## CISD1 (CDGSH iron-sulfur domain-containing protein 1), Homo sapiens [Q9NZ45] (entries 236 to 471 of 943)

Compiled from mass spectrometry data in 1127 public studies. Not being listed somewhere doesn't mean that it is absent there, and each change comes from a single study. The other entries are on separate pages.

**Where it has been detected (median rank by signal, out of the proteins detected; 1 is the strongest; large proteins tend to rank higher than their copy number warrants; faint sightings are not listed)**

* neural progenitor cells  #1800 of 7300 (3 studies, 590 to 4300)
* gastric cancer cell lines  #1800 of 7500 (1 study)
* liver sinusoidal endothelial cells  #1800 of 6800 (1 study)
* pericytes (Homo sapiens with Severe acute respiratory syndrome coronavirus 2)  #1700 of 6500 (1 study)
* naive pluripotent stem cells  #1400 of 4300 (1 study)
* OE33 cells  #1400 of 4600 (2 studies, 1100 to 1800)
* iPSC-derived astrocytes  #1800 of 6800 (3 studies, 370 to 3100)
* naive T cells  #1600 of 5400 (1 study)
* LX-2 cells  #1800 of 7300 (2 studies, 780 to 2900)
* CD3+ T cells  #1200 of 3100 (1 study)
* KM12SM cells  #1800 of 6700 (1 study)
* imBMEP-A cells  #1300 of 3500 (1 study)
* iPSC-derived retinal pigment epithelium  #1900 of 7600 (1 study)
* prostate  #1100 of 2500 (3 studies, 870 to 4500)
* Huh7 cells (Homo sapiens with Severe acute respiratory syndrome coronavirus 2)  #1700 of 5900 (2 studies, 1600 to 1800)
* HCT116 cells  #1600 of 5400 (29 studies, middle half 1400 to 2000)
* synovial fibroblasts  #1700 of 6000 (1 study)
* Hs 578T cells  #1700 of 5800 (1 study)
* LUHMES cells  #1500 of 4700 (2 studies, 1400 to 1700)
* NCI-H292 cells  #1000 of 2000 (1 study)
* regulatory T cells  #1200 of 3100 (1 study)
* AML cells  #1700 of 6000 (3 studies, 790 to 3500)
* astrocytes  #1700 of 5600 (1 study)
* colon submucosa/wall  #1200 of 3000 (1 study)
* SNU-C5 cells (Homo sapiens with Escherichia coli)  #2100 of 9100 (1 study)
* HAP1 cells  #1900 of 7100 (11 studies, middle half 1500 to 2300)
* proximal tubular epithelial cells  #1800 of 6400 (1 study)
* pericytes  #1800 of 6500 (1 study)
* exocrine pancreas  #1700 of 5800 (2 studies, 1700 to 1800)
* skin organoid epidermis  #1900 of 7100 (1 study)
* prostate tumor xenograft  #880 of 1500 (1 study)
* lung adenocarcinoma cells  #1900 of 7100 (2 studies, 1700 to 2100)
* conventional CD4+ T cells  #1200 of 3000 (1 study)
* pancreatic tumor stroma  #1000 of 1900 (1 study)
* low-grade serous ovarian carcinoma cell lines  #1700 of 5500 (1 study)
* AC16 cells  #1800 of 6500 (2 studies, 870 to 2800)
* DAOY cells  #1900 of 7000 (1 study)
* SCC-25 cells  #1300 of 3300 (1 study)
* mitral valve  #1300 of 3000 (1 study)
* CFPAC-1 cells  #1100 of 2300 (1 study)
* memory T cells  #1700 of 5500 (1 study)
* pericytes (Homo sapiens with Human immunodeficiency virus 1 with Severe acute respiratory syndrome coronavirus 2)  #1900 of 6500 (1 study)
* articular chondrocytes  #2000 of 7200 (1 study)
* BxPC-3 cells  #1100 of 2400 (1 study)
* BE(2)-C cells  #2000 of 7400 (1 study)
* DLD-1 cells  #2200 of 8900 (3 studies, 1400 to 4900)
* U2OS cells  #1600 of 5000 (17 studies, middle half 1400 to 2200)
* chronic lymphocytic leukemia cells  #1400 of 3800 (3 studies, 1300 to 1800)
* esophagus  #1800 of 5800 (3 studies, 1400 to 2500)
* HEK293 cells  #1900 of 6500 (40 studies, middle half 1400 to 2800)
* Merkel cell carcinoma xenograft tumor (Homo sapiens with Mus musculus)  #2400 of 11000 (1 study)
* A-498 cells  #2000 of 7400 (1 study)
* epiretinal membrane  #790 of 1200 (1 study)
* CD8+ T cell clones  #1200 of 2800 (1 study)
* RH36 cells  #1500 of 4300 (1 study)
* epidermis of skin equivalent  #1400 of 3700 (1 study)
* acute myeloid leukemia cells  #1500 of 4300 (1 study)
* intestinal organoid monolayers (Homo sapiens with microbial community)  #1900 of 6300 (1 study)
* colon mucosa  #1500 of 3700 (4 studies, 970 to 1800)
* SNU-C5 cells  #2100 of 8000 (1 study)
* VCaP cells  #1900 of 6300 (2 studies, 1200 to 2600)
* urinary bladder  #1600 of 4600 (1 study)
* HK-2 cells (Homo sapiens with Severe acute respiratory syndrome coronavirus 2)  #1600 of 4300 (1 study)
* BPH1 cells  #950 of 1600 (1 study)
* HGEK-16 gingival keratinocytes (Homo sapiens with Aggregatibacter aphrophilus with Aggregatibacter actinomycetemcomitans)  #1400 of 3300 (1 study)
* bronchoalveolar lavage fluid  #1600 of 4600 (1 study)
* trophoblast stem cells  #1700 of 5200 (2 studies, 1700 to 1800)
* peripheral blood AML blasts  #1800 of 5500 (1 study)
* HCT-15 cells  #1900 of 5900 (2 studies, 1300 to 2400)
* peripheral blood leukemia cells  #1800 of 5600 (3 studies, 1500 to 2000)
* hepatic stellate cells  #2000 of 6400 (1 study)
* synovial membrane  #2000 of 7000 (1 study)
* Kasumi-1 cells  #1800 of 5200 (2 studies, 950 to 2600)
* HGEK-16 gingival keratinocytes (Homo sapiens with Aggregatibacter aphrophilus)  #1400 of 3300 (1 study)
* HepG2 cells  #2000 of 6400 (18 studies, middle half 1500 to 2500)
* Hs 766T cells  #1300 of 2700 (1 study)
* peripheral blood mononuclear cells  #2000 of 6300 (2 studies, 880 to 3100)
* KM12C cells  #2100 of 6800 (1 study)
* N/TERT keratinocytes  #1700 of 4700 (1 study)
* lung  #1600 of 4000 (8 studies, middle half 1400 to 1900)
* HGEK-16 gingival keratinocytes (Homo sapiens with Aggregatibacter actinomycetemcomitans)  #1500 of 3300 (1 study)
* glioma stem cells  #2100 of 7000 (3 studies, 1900 to 2500)
* HEL cells  #1900 of 5500 (1 study)
* Huh7 cells (Homo sapiens with SARS coronavirus)  #2000 of 6500 (1 study)
* OVSAHO cells  #1800 of 5000 (1 study)
* T cells  #1600 of 3900 (6 studies, 840 to 1800)
* oral squamous cell carcinoma  #1700 of 4600 (1 study)
* PNT1A cells  #1900 of 5300 (1 study)
* HEL92.1.7 cells  #2000 of 5800 (1 study)
* fibroblasts  #2100 of 7000 (4 studies, 2000 to 3700)
* mammary xenograft tumor (Homo sapiens with Mus musculus)  #2300 of 8100 (1 study)
* A549-hACE2 cells  #2100 of 6700 (1 study)
* Ewing sarcoma xenograft tumors (Homo sapiens with Mus musculus)  #1900 of 5600 (1 study)
* RS4;11 cells  #2000 of 5800 (1 study)
* KM12 cells  #1900 of 5500 (2 studies, 1400 to 2400)
* adipose tissue mast cells  #1400 of 3000 (1 study)
* MV4-11 cells  #2000 of 6000 (5 studies, 1000 to 4300)
* pancreatic stellate cells  #1700 of 4200 (1 study)
* CD8+ T cells  #1300 of 2600 (1 study)
* pelvis  #1900 of 5400 (1 study)
* induced pluripotent stem cells  #2300 of 7800 (13 studies, middle half 1400 to 3300)
* KG-1a cells  #2000 of 6000 (1 study)
* HPAF-II cells  #1400 of 2700 (3 studies, 1100 to 1700)
* neutrophils  #1900 of 5000 (1 study)
* differentiated neural progenitor cells  #2000 of 5900 (1 study)
* neuroblastoma cells  #1400 of 2700 (2 studies, 420 to 2300)
* trophectoderm-like cells  #2400 of 8600 (1 study)
* RKO cells  #2000 of 5900 (7 studies, 1900 to 3500)
* NB4 cells  #1800 of 4900 (2 studies, 1100 to 2600)
* CD4+ T cells  #2300 of 7700 (3 studies, 1300 to 4900)
* lung tumor  #1800 of 4700 (5 studies, 970 to 3100)
* keratinocytes  #1700 of 4100 (6 studies, 1200 to 3100)
* pluripotent stem cells  #2000 of 5600 (1 study)
* epidermis  #1100 of 1600 (2 studies, 410 to 1700)
* MCF7 cells  #1800 of 4600 (22 studies, middle half 1600 to 2500)
* A549-hACE2 cells (Homo sapiens with Severe acute respiratory syndrome coronavirus 2)  #2200 of 6700 (1 study)
* bone marrow mesenchymal stromal cells  #1900 of 4800 (2 studies, 1500 to 2200)
* colon cancer cells  #2100 of 6100 (1 study)
* BT-20 cells  #2100 of 6000 (2 studies, 1700 to 2500)
* HFFF2 cells (Homo sapiens with Human betaherpesvirus 5)  #2200 of 6800 (1 study)
* A549 cells  #2100 of 6300 (27 studies, middle half 1800 to 3300)
* SET-2 cells  #2100 of 5900 (1 study)
* Caco-2 cells (Homo sapiens with Severe acute respiratory syndrome coronavirus 2)  #1900 of 5100 (4 studies, 1600 to 2600)
* umbilical cord blood  #1300 of 2200 (1 study)
* MCF10A cells  #2200 of 6800 (6 studies, 730 to 3900)
* RD cells  #2400 of 7700 (2 studies, 2000 to 2700)
* pancreatic duct-like organoids  #2000 of 5200 (2 studies, 1400 to 2500)
* breast tumor  #1700 of 3900 (6 studies, 1200 to 3200)
* activated CD4+ T cells  #1600 of 3400 (1 study)
* induced regulatory T cells  #1600 of 3500 (1 study)
* breast cell lines  #1300 of 2300 (1 study)
* hepatocyte-like cells  #1600 of 3300 (1 study)
* Huh7 cells (Homo sapiens with MERS coronavirus)  #2300 of 6900 (1 study)
* HGEK-16 gingival keratinocytes  #1500 of 3100 (1 study)
* MDA-MB-231 cells  #1900 of 4700 (23 studies, middle half 1500 to 2500)
* SUIT-2 cells  #1400 of 2500 (1 study)
* blood neutrophils  #1500 of 2800 (2 studies, 1100 to 1800)
* Caki-2 cells  #1600 of 3300 (1 study)
* brain endothelial cells  #2600 of 8500 (1 study)
* RPE1 cells  #2000 of 5100 (2 studies, 1900 to 2100)
* BT-549 cells  #2400 of 7200 (2 studies, 1100 to 3700)
* KM12L4a cells  #2100 of 5600 (1 study)
* carotid atherosclerotic plaque  #1100 of 1600 (1 study)
* lentoid bodies  #2600 of 8700 (1 study)
* UT-7 cells  #2200 of 5900 (1 study)
* Flp-In T-REx 293 cells  #2600 of 8300 (1 study)
* PLB-985 cells  #2200 of 5900 (1 study)
* monocyte-derived macrophages  #2100 of 5700 (7 studies, 840 to 3900)
* 2102Ep cells  #1600 of 3200 (1 study)
* THP-1 macrophages  #2100 of 5500 (6 studies, 1000 to 3600)
* HUVEC  #2200 of 6300 (6 studies, 1000 to 3400)
* iPSC-derived macrophages  #1900 of 4500 (4 studies, 1700 to 3400)
* T-ALL cells  #2000 of 4800 (2 studies, 1400 to 2500)
* H1299 cells  #2400 of 7300 (3 studies)
* HEK293T cells  #2200 of 5800 (33 studies, middle half 1700 to 2700)
* stem cell-derived islets  #2000 of 4700 (1 study)
* bronchial epithelial cells  #1900 of 4600 (2 studies, 940 to 2900)
* placenta barrier model  #2400 of 7000 (1 study)
* SKM-1 cells  #2200 of 6000 (1 study)
* OCI-AML5 cells  #2200 of 5900 (1 study)
* OCI-AML2 cells  #2100 of 5200 (2 studies, 1900 to 2200)
* MOLM-13 cells  #2200 of 5800 (3 studies, 980 to 2600)
* ECRF24 cells  #1700 of 3300 (1 study)
* Calu-3 cells  #2500 of 7400 (2 studies, 1400 to 3600)
* A549 cells (Homo sapiens with Human adenovirus C serotype 5)  #2200 of 5600 (1 study)
* LS174T cells  #2000 of 4700 (2 studies, 1900 to 2100)
* embryonic stem cells  #2500 of 7200 (5 studies, 710 to 4100)
* C3A cells  #1700 of 3400 (1 study)
* frontal lobe  #1600 of 3000 (1 study)
* mature monocyte-derived dendritic cells  #1800 of 3800 (1 study)
* cultured adipocytes  #2300 of 6000 (1 study)
* medulloblastoma  #2600 of 7700 (2 studies, 1700 to 3400)
* MM6 cells  #2200 of 5900 (1 study)
* honeycomb cyst airway  #1800 of 3500 (1 study)
* SK-HEP-1 cells  #1800 of 3600 (1 study)
* LN-18 cells  #1400 of 2300 (1 study)
* glioblastoma stem cells  #1700 of 3400 (1 study)
* HMC3 cells  #2700 of 8100 (2 studies, 1300 to 4000)
* Mono-Mac-6 cells  #2300 of 6000 (1 study)
* JJN-3 cells  #2700 of 8400 (1 study)
* transplanted colon organoids  #2000 of 4700 (1 study)
* skin mast cells  #1600 of 2900 (1 study)
* SK-N-SH cells (Homo sapiens with Severe acute respiratory syndrome coronavirus 2)  #2000 of 4600 (1 study)
* SU.86.86 cells  #2700 of 7900 (1 study)
* infrarenal aorta  #1400 of 2300 (1 study)
* A375 cells  #2200 of 5600 (10 studies, middle half 1900 to 2800)
* SW1990 cells  #2500 of 7000 (1 study)
* LNCaP-abl cells  #1300 of 1900 (1 study)
* BT12 cells  #1500 of 2400 (1 study)
* HSMM-C3 cells  #1900 of 4100 (1 study)
* AC16 cells (Homo sapiens with Severe acute respiratory syndrome coronavirus 2)  #2000 of 4400 (1 study)
* subcutaneous adipose tissue  #1900 of 3900 (3 studies, 1600 to 2600)
* esophageal epithelium  #1500 of 2500 (1 study)
* CD4+ CAR-T cells  #2200 of 5100 (1 study)
* CD34+ bone marrow cells  #1900 of 4100 (1 study)
* iris  #1600 of 2800 (1 study)
* KGN cells  #1900 of 4100 (3 studies, 1600 to 2200)
* MO3.13 cells  #1700 of 3200 (1 study)
* SNU-423 cells  #2500 of 6600 (1 study)
* metastatic pancreatic ductal adenocarcinoma tumor  #2600 of 7000 (1 study)
* lung endothelial cells  #2800 of 8500 (1 study)
* SNU-387 cells  #2400 of 6300 (2 studies, 1800 to 3100)
* pancreatic neuroendocrine neoplasm  #2600 of 7000 (1 study)
* H1975 cells  #1700 of 3000 (1 study)
* MFM223 and MDA-MB-231 cells  #2600 of 6900 (1 study)
* SQ20B cells  #1800 of 3200 (1 study)
* intermediate monocytes  #2000 of 4100 (1 study)
* OVCAR-8 cells  #2500 of 6300 (2 studies, 2000 to 3000)
* trigeminal ganglion  #1500 of 2300 (1 study)
* trophectoderm stem cells  #1700 of 3000 (1 study)
* KG-1 cells  #2400 of 6000 (1 study)
* HPNE cells  #2200 of 4900 (1 study)
* NBL-S cells  #1900 of 3900 (1 study)
* THP-1 cells  #2400 of 6000 (9 studies, middle half 2200 to 2900)
* kidney endothelial cells  #2900 of 8500 (1 study)
* monocyte-derived mature dendritic cells  #2000 of 3900 (1 study)
* glioblastoma cells  #2500 of 6400 (5 studies, 500 to 6400)
* podocytes  #1700 of 2900 (1 study)
* monocyte-derived dendritic cells  #1400 of 2100 (1 study)
* OCI-Ly1 cells  #2800 of 7900 (1 study)
* cancer-associated fibroblasts  #2600 of 6700 (2 studies, 1600 to 3600)
* HaCaT cells (Homo sapiens with Human alphaherpesvirus 1)  #2400 of 5800 (1 study)
* hepatic progenitor cells  #1800 of 3400 (1 study)
* pancreatic cancer cells  #2300 of 5100 (2 studies, 2200 to 2300)
* LS180 cells  #3300 of 11000 (1 study)
* SK-MEL-147 cells  #2800 of 8000 (1 study)
* MOLT-16 cells  #1800 of 3400 (1 study)
* mature monocyte-derived dendritic cells (Homo sapiens with human herpesvirus 1)  #2000 of 3800 (1 study)
* WPMY-1 cells  #1800 of 3100 (1 study)
* H1688 cells  #1500 of 2200 (1 study)
* iPSC-derived cortical neurons  #2400 of 5500 (2 studies, 1200 to 3600)
* SH-SY5Y cells  #2800 of 7500 (12 studies, middle half 2400 to 3400)
* skull bone marrow  #2100 of 4300 (1 study)
* monocyte-derived mature dendritic cells (Homo sapiens with Human alphaherpesvirus 2)  #2000 of 3900 (1 study)
* SK-MEL-28 cells  #3400 of 11000 (1 study)
* skull  #2300 of 5100 (1 study)